Title: Anti-Arouser versus control IgG immunoprecipitates from starved Drosophila melanogaster larvae

Arouser is a Drosophila adaptor protein of the EPS8 family that helps regulate fat storage and mobilisation. It is degraded by endosomal microautophagy when larvae are fed and is stabilised during starvation. Here, wild-type larvae were starved, flash-frozen and lysed, and endogenous Arouser was immunoprecipitated with a specific antibody on protein G beads, alongside control IgG pull-downs. The experiment was designed mainly to map phosphorylated residues on Arouser.

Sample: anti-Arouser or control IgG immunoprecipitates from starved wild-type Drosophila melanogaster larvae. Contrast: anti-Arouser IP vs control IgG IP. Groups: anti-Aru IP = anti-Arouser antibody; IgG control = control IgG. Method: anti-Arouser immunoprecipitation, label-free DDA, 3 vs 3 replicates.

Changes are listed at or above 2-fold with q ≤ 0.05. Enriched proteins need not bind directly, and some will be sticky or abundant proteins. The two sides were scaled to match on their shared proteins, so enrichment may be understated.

Of 246 proteins compared, 1 was enriched.

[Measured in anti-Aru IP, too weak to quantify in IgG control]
Gene	Name	Replicates detected
aru	Arouser, isoform A	3/3

Arouser was found in the anti-Arouser pull-downs and not detected with control IgG, which confirms that the antibody captures the endogenous protein. Arouser was the one protein to pass the test against control IgG, but weaker partners could be missed in a small spectral-count experiment built to identify modification sites, not to map binding partners.